## Acetoacetic acid

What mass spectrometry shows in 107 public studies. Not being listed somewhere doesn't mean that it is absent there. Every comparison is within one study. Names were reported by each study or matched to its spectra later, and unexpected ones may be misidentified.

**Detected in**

• blood plasma (Homo sapiens)	20 studies
• liver (Mus musculus)	11 studies
• blood serum (Homo sapiens)	8 studies
• blood serum (Mus musculus)	6 studies
• K562 cells (Homo sapiens)	5 studies
• skeletal muscle (Mus musculus)	4 studies
• cerebrospinal fluid (Homo sapiens)	3 studies
• left ventricle (Homo sapiens)	3 studies
• kidney (Mus musculus)	3 studies
• cerebrospinal fluid (Mus musculus)	3 studies
• blood plasma (Mus musculus)	3 studies
• cultured cells (Saccharomyces cerevisiae)	3 studies
• larva (Danio rerio)	2 studies
• urine (Homo sapiens)	2 studies
• right ventricle (Homo sapiens)	2 studies
• feces (Homo sapiens)	2 studies
• heart (Mus musculus)	2 studies
• retina (Mus musculus)	2 studies
• blood plasma (Rattus norvegicus)	2 studies
• cultured cells (Breviolum minutum)	1 study
• liver (Danio rerio)	1 study
• whole body (Drosophila melanogaster)	1 study
• whole body (Drosophila pseudoobscura)	1 study
• whole body (Drosophila sechellia)	1 study
• whole body (Drosophila simulans)	1 study
• cultured cells (Escherichia coli)	1 study
• fibroblasts (Homo sapiens)	1 study
• CAR T cells (Homo sapiens)	1 study
• midbrain organoids (Homo sapiens)	1 study
• colorectal cancer cells (Homo sapiens)	1 study
• MIA PaCa-2 cells (Homo sapiens)	1 study
• HEK293T cells (Homo sapiens)	1 study
• A-498 cells (Homo sapiens)	1 study
• UMRC-2 cells (Homo sapiens)	1 study
• UMRC-6 cells (Homo sapiens)	1 study
• right atrium (Homo sapiens)	1 study
• brain (Mesocricetus auratus)	1 study
• blood plasma (Mirounga angustirostris)	1 study
• epididymal white adipose tissue (Mus musculus)	1 study
• quadriceps muscle (Mus musculus)	1 study
• cecal contents (Mus musculus)	1 study
• soft tissue sarcoma (Mus musculus)	1 study
• stress erythroid progenitors (Mus musculus)	1 study
• lung (Mus musculus)	1 study
• skeletal muscle (tibialis anterior) (Mus musculus)	1 study
• skeletal muscle (upper arm) (Mus musculus)	1 study
• hematopoietic stem and progenitor cells (Mus musculus)	1 study
• heart ventricle (Mus musculus)	1 study
• subcutaneous adipose tissue (Mus musculus)	1 study
• cerebral cortex (Mus musculus)	1 study
• hypothalamus neurons (Mus musculus)	1 study
• small intestine (Mus musculus)	1 study
• urine (Mus musculus)	1 study
• spleen (Mus musculus)	1 study
• CD8+ T cells (Mus musculus)	1 study
• fruit (Phoenix dactylifera)	1 study
• infected red blood cells (Plasmodium falciparum with Homo sapiens)	1 study
• liver (Rattus norvegicus)	1 study
• cerebral cortex (Rattus norvegicus)	1 study
• cultured cells (Symbiodinium microadriaticum)	1 study
• cultured cells (Trypanosoma brucei brucei)	1 study
• cecal microbiota (microbial community)	1 study

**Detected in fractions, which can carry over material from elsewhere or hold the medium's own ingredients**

• leaf, apoplastic fluid (Arabidopsis thaliana)	1 study
• BeWo cells, culture medium (Homo sapiens)	1 study
• cardiac fibroblasts, culture medium (Homo sapiens)	1 study
• culture medium (Mus musculus)	1 study

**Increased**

• 60 min vs 0 min after glucose tolerance test without GLP-1, late fasting, in blood plasma of fasting northern elephant seals: 6.8-fold (n=5)
• immediately after race walk vs before race walk, in serum of male student race-walking athletes: 1.6-fold (n=19)
• G6pd knockout vs G6pd control, in activated splenic naive CD8+ T cells from male C57BL/6J mice, cultured with anti-CD3, anti-CD28 and IL-2 for 24 h: 9.8-fold (n=3)
• IACS-010759 (100 nM, 24 h) vs DMSO control, in human colorectal cancer cell lines Colo205 and LIM1215 (pooled): 2.9-fold (n=6)
• MIPS15 (1 µM, 5 h) vs DMSO, in cultured bloodstream-form Trypanosoma brucei brucei strain 427 cells: 1.8-fold (n=4)
• medium after 48 h of activated T cell culture vs blank medium at 48 h, in culture medium conditioned by activated mouse OT-I CD8+ T cells vs cell culture medium without cells, incubated for 48 h: 1.8-fold (n=3)
• pentobarbital anesthesia vs cervical dislocation, in epididymal white adipose tissue of adult male C57BL/6J mice: 1.8-fold (n=8)
• continuous isoflurane anesthesia vs cervical dislocation, in heart of adult male C57BL/6J mice: 3.9-fold (n=8)
• pentobarbital anesthesia vs cervical dislocation, in heart of adult male C57BL/6J mice: 2.1-fold (n=8)
• 100 nM folic acid vs 2,000 nM folic acid (6 days), in human K562 cells cultured in RPMI: 1.6-fold (n=4)
• Cox10 knockout vs Cox10 floxed control, in liver of adult mice with AAV-mediated hepatocyte Cox10 deletion or floxed controls: 1.7-fold (n=5)
• adaptation to 25 uM cystine for 4 weeks vs control, in human MiaPaCa-2 pancreatic cancer cells: 1.9-fold (n=3)

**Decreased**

• 60 min vs 0 min of insulin infusion, late fasting, in blood plasma of fasting northern elephant seals: 2.9-fold (n=4)
• 120 min vs 0 min of insulin infusion, late fasting, in blood plasma of fasting northern elephant seals: 2.5-fold (n=5)
• ad libitum vs isocaloric feeding, both non-cachectic C26, in serum of adult male CD2F1 mice bearing C26 colon carcinoma tumors: 9.4-fold (n=10)
• raffinose shift (about 8 h) vs glucose, wild type with empty vector, in Saccharomyces cerevisiae BY4743 cells: 35-fold (n=3)
• antibiotic mix plus Triton X-100 vs untreated, in Breviolum minutum cultures (strain RT2) grown in F/2 medium: 1.8-fold (n=5)
• continuous isoflurane anesthesia vs cervical dislocation, in liver of adult male C57BL/6J mice: 1.8-fold (n=8)
• ketamine anesthesia vs cervical dislocation, in liver of adult male C57BL/6J mice: 2.3-fold (n=8)
• pentobarbital anesthesia vs cervical dislocation, in liver of adult male C57BL/6J mice: 1.9-fold (n=8)
• ketamine anesthesia vs cervical dislocation, in gastrocnemius skeletal muscle of adult male C57BL/6J mice: 1.6-fold (n=8)